# Rhodotorula toruloides DNA primase (RHTO_00690) [M7WWD9]

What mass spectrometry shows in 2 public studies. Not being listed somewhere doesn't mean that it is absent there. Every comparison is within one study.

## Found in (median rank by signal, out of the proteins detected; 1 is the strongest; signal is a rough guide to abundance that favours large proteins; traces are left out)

  cultured cells — rank 2000 of 3000 (2 studies, 1800 to 2100)

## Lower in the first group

  120 h stationary phase vs 48 h exponential phase, in Rhodotorula toruloides cells grown on xylose in batch bioreactors: 2.5x (n=3)
  168 h late stationary phase vs 48 h exponential phase, in Rhodotorula toruloides cells grown on xylose in batch bioreactors: 3.2x (n=3)